**LETM1 (Mitochondrial proton/calcium exchanger protein) in Equus caballus**

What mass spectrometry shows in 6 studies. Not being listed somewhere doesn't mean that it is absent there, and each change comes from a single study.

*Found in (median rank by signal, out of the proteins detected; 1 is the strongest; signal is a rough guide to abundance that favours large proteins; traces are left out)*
- left ventricle	#360 of 4500 (1 study)
- right ventricle	#380 of 4600 (1 study)
- endometrium	#670 of 2000 (1 study)
- myofibroblasts	#920 of 3200 (1 study)
- right atrium	#1200 of 3900 (2 studies, 380 to 2000)
- left atrium	#1300 of 3100 (3 studies, 410 to 1900)
- superficial digital flexor tendon	#1700 of 4600 (1 study)
- common digital extensor tendon	#1600 of 3800 (1 study)
- deep digital flexor tendon	#1800 of 3900 (1 study)